**Bos taurus VIL1 Villin-1**

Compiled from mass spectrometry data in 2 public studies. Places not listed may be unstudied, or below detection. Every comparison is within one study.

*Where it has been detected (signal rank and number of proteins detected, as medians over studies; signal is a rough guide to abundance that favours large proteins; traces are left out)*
* kidney; #87 of 5200 (1 study)

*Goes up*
* heat inactivation after EV depletion vs no heat inactivation, in small extracellular vesicles isolated by ultracentrifugation from foetal bovine serum: 2.7-fold (n=3)
* heat inactivation after EV depletion vs heat inactivation before EV depletion, in small extracellular vesicles isolated by ultracentrifugation from foetal bovine serum: 2.3-fold (n=3)